# HACD3 – Very-long-chain (3R)-3-hydroxyacyl-CoA dehydratase, Macaca fascicularis

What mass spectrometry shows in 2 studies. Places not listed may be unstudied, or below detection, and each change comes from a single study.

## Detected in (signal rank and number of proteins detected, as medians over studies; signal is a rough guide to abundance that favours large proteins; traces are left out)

cerebral cortex  no. 620 of 5300 (1 study)
spinal cord  no. 650 of 5200 (1 study)

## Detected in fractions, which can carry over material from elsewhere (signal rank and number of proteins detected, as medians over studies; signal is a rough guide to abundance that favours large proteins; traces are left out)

cerebral cortex, synaptosomes  no. 780 of 7900 (1 study)